# Sebacic acid

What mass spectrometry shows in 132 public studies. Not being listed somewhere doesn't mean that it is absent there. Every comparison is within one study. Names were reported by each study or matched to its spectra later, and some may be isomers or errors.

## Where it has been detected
• blood plasma (Homo sapiens); 18 studies
• feces (Homo sapiens); 11 studies
• blood serum (Homo sapiens); 10 studies
• blood serum (Mus musculus); 9 studies
• urine (Homo sapiens); 7 studies
• blood plasma (Mus musculus); 6 studies
• feces (Mus musculus); 6 studies
• cecal contents (Mus musculus); 6 studies
• liver (Mus musculus); 4 studies
• feces (microbial community with Homo sapiens); 4 studies
• skeletal muscle (Bos taurus); 2 studies
• blood (Homo sapiens); 2 studies
• cecum (Mus musculus); 2 studies
• colon contents (Mus musculus); 2 studies
• right ventricle (Rattus norvegicus); 2 studies
• blood plasma (Rattus norvegicus); 2 studies
• plant tissue (Aconitum carmichaelii); 1 study
• plant tissue (Bassia scoparia); 1 study
• aortic endothelial cells (Bos taurus); 1 study
• several tissues (Callistemon rigidus); 1 study
• multiple tissues (Canna indica); 1 study
• plant tissue (Clematis chinensis); 1 study
• plant tissue (Coffea arabica); 1 study
• pickles (Cucumis sativus); 1 study
• larva (Danio rerio); 1 study
• head (Drosophila melanogaster); 1 study
• plant tissue (Erythrina variegata); 1 study
• biofilm (Escherichia coli); 1 study
• cultured cells (Escherichia coli); 1 study
• cultured cells (Fusobacterium nucleatum); 1 study
• colon (Homo sapiens); 1 study
• keratinocytes (Homo sapiens); 1 study
• melanoma cells (Homo sapiens); 1 study
• sputum (Homo sapiens); 1 study
• pancreatic cyst fluid (Homo sapiens); 1 study
• fibroblasts (Homo sapiens); 1 study
• BeWo cells (Homo sapiens); 1 study
• blood serum (Homo sapiens with Plasmodium falciparum); 1 study
• liver (Homo sapiens); 1 study
• feces (Homo sapiens with microbial community); 1 study
• xenograft tumor (Homo sapiens with Mus musculus); 1 study
• intestinal lumen (Homo sapiens); 1 study
• stool (Homo sapiens); 1 study
• neutrophils (Homo sapiens); 1 study
• thyroid (Homo sapiens); 1 study
• JHOC-5 cells (Homo sapiens); 1 study
• vitreous humor (Homo sapiens); 1 study
• IMR-90 cells (Homo sapiens); 1 study
• clear cell renal cell carcinoma (Homo sapiens); 1 study
• kidney (Homo sapiens); 1 study
• plant tissue (Ilex latifolia); 1 study
• plant tissue (Lycium chinense); 1 study
• plant tissue (Lygodium japonicum); 1 study
• liver (Macaca fascicularis); 1 study
• hepatic portal vein serum (Macaca fascicularis); 1 study
• silage (Medicago sativa); 1 study
• cecal contents (Mesocricetus auratus); 1 study
• gut (Mus musculus); 1 study
• feces (Mus musculus with Bacteroides acidifaciens); 1 study
• feces (Mus musculus with Clostridia); 1 study
• feces (Mus musculus with Escherichia coli); 1 study
• NIH-3T3 cells (Mus musculus); 1 study
• glioblastoma neurospheres (Mus musculus); 1 study
• cecal contents (Mus musculus with Clostridioides difficile); 1 study
• blood serum (Mus musculus with Bacteroides thetaiotaomicron with Collinsella aerofaciens with Eubacterium rectale with Parabacteroides distasonis with Edwardsiella tarda); 1 study
• blood serum (Mus musculus with Bacteroides thetaiotaomicron with Collinsella aerofaciens with Eubacterium rectale with Parabacteroides distasonis with Edwardsiella tarda with Clostridium sporogenes); 1 study
• blood serum (Mus musculus with Bacteroides thetaiotaomicron); 1 study
• blood serum (Mus musculus with Clostridium sporogenes); 1 study
• blood serum (Mus musculus with Anaerostipes sp.); 1 study
• blood serum (Mus musculus with Citrobacter portucalensis); 1 study
• urine (Mus musculus with Bacteroides thetaiotaomicron); 1 study
• urine (Mus musculus with Clostridium sporogenes); 1 study
• blood plasma (Mus musculus with Plasmodium chabaudi); 1 study
• hippocampus (Mus musculus); 1 study
• hypothalamus (Mus musculus); 1 study
• medulla (Mus musculus); 1 study
• midbrain (Mus musculus); 1 study
• olfactory bulb (Mus musculus); 1 study
• pons (Mus musculus); 1 study
• thalamus (Mus musculus); 1 study
• basal ganglia (Mus musculus); 1 study
• brown adipose tissue (Mus musculus); 1 study
• cecum (Mus musculus with Escherichia coli); 1 study
• cecum (Mus musculus with microbial community); 1 study
• cecal contents (Mus musculus with Eggerthella lenta); 1 study
• large intestine contents (Mus musculus); 1 study
• large intestine contents (Mus musculus with Eggerthella lenta); 1 study
• small intestine contents (Mus musculus); 1 study
• small intestine contents (Mus musculus with Eggerthella lenta); 1 study
• heart (Mus musculus); 1 study
• stomach contents (Mus musculus); 1 study
• proximal small intestine contents (Mus musculus); 1 study
• mid small intestine contents (Mus musculus); 1 study
• distal small intestine contents (Mus musculus); 1 study
• feces (Mus musculus with Limosilactobacillus reuteri); 1 study
• cerebral cortex (Mus musculus); 1 study
• gastrocnemius muscle (Mus musculus); 1 study
• 3T3-L1 cells (Mus musculus); 1 study
• portal vein plasma (Mus musculus); 1 study
• CD8+ T cells (Mus musculus); 1 study
• leaf (Oryza sativa); 1 study
• rumen fluid (Ovis aries); 1 study
• plant tissue (Phyllostachys edulis); 1 study
• plant tissue (Platycodon grandiflorus); 1 study
• fruit (Prunus armeniaca); 1 study
• several tissues (Pterocarpus macrocarpus); 1 study
• several tissues (Raphanus sativus); 1 study
• feces (Rattus norvegicus); 1 study
• kidney (Rattus norvegicus); 1 study
• urine (Rattus norvegicus); 1 study
• cerebral cortex (Rattus norvegicus); 1 study
• plant tissue (Rostellularia procumbens); 1 study
• plant tissue (Sedum alfredii); 1 study
• plant tissue (Selaginella moellendorffii); 1 study
• tomato (Solanum lycopersicum); 1 study
• blood plasma (Sorex araneus); 1 study
• plant tissue (Stachyurus yunnanensis); 1 study
• cultured cells (Streptomyces coelicolor); 1 study
• plant tissue (Tamarindus indica); 1 study
• blood plasma (Tamiasciurus hudsonicus); 1 study
• cecal contents (microbial community with Mus musculus); 1 study
• feces (microbial community with Capra hircus); 1 study
• feces (microbial community with Equus quagga); 1 study
• built environment surfaces (microbial community); 1 study
• feces (microbial community with Mus musculus); 1 study
• stool culture (microbial community); 1 study

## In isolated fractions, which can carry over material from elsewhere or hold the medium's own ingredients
• egg, polar extract (Apis mellifera); 1 study
• cultured cells, culture medium (Eggerthella lenta); 1 study
• BeWo cells, culture medium (Homo sapiens); 1 study
• culture medium (Homo sapiens); 1 study
• cultured cells, culture medium (Veillonella parvula); 1 study
• reactor water, culture medium (microbial community); 1 study

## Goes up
• blood plasma of healthy adults with overweight or obesity | saline placebo infusion 4 h vs before infusion | 1.9x (n=10)
• blood plasma of healthy adult volunteers | day 9 (after antibiotics and bowel purge) vs baseline, on enteral nutrition diet | 32x (n=10)
• blood plasma of healthy adult volunteers | day 15 (recovery after antibiotics and bowel purge) vs baseline, on enteral nutrition diet | 1.7x (n=10)
• serum of male C57BL/6 STAM-model mice at 4 weeks of age | STZ plus high-fat diet (STAM) vs control at 4 weeks of age | 2.2x (n=5)
• serum of male C57BL/6 STAM-model mice at 7 weeks of age | STZ plus high-fat diet (STAM) vs control at 7 weeks of age | 1.7x (n=5)
• cecal contents of male 129S1 mice fed a high-fat diet vs cecal contents of male C57BL/6J mice fed a high-fat diet | 129S1 vs C57BL/6J | 4.1x (n=6)
• cecal contents of male 129S6 mice fed a high-fat diet vs cecal contents of male C57BL/6J mice fed a high-fat diet | 129S6 vs C57BL/6J | 3.3x (n=6)
• cecal contents of specific-pathogen-free female BALB/c mice | fiber-rich diet vs fiber-free diet | 7.5x (n=4)
• feces of germ-free C57BL/6 mice | Clostridia consortium colonization vs germ-free | 15x (n=4)
• stool of healthy adult volunteers | exclusive enteral nutrition diet vs omnivore diet | 1.7x (n=10)
• stool of healthy adult volunteers | vegan diet vs omnivore diet | 2x (n=8)
• stool of people with primary Clostridioides difficile infection | week 4 vs week 1 after diagnosis | 1.8x (n=36)
• feces of adult C57BL/6 mice | specific-pathogen-free microbiota vs germ-free | 2.4x (n=6)
• right ventricular free wall of adult male rats | SC144 vs vehicle, both in monocrotaline rats | 1.6x (n=10)
• urine of adult male Swiss Webster mice | conventional microbiota vs germ-free | 3x (n=3)

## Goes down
• mouse 3T3-L1 cells | day 7 of differentiation vs day 0, control siRNA | 2.6x (n=3)
• blood plasma of adult intensive care unit patients | septic shock with gram-negative bloodstream infection vs ICU controls | 1.9x (n=21)
• serum of children | Plasmodium falciparum malaria vs before infection | 17x (n=99)
• cecal contents of adult C57BL/6 mice | streptomycin treatment vs untreated | 4x (n=4)
• luminal contents of the cecum of C57BL/6 mice | amoxicillin vs vehicle | 2.6x (n=6)
• colonic contents of adult C57BL/6 mice | galactooligosaccharide diet vs control diet | 9.6x (n=6)
• luminal contents of the colon of C57BL/6 mice | amoxicillin vs vehicle | 2.9x (n=5)
• human stool samples | Crohn's disease vs non-IBD controls | 3.6x (n=56)
• human stool samples | ulcerative colitis vs non-IBD controls | 2.4x (n=56)
• feces of infants and young children | age 2 months vs birth | 3.3x (n=40)
• feces of infants and young children | age 6 months vs birth | 3.3x (n=40)
• human feces | colorectal adenoma vs healthy controls | 2.3x (n=30)
• liver of adult male and female C57BL/6J mice | high-fat diet vs normal chow diet | 1.7x (n=39)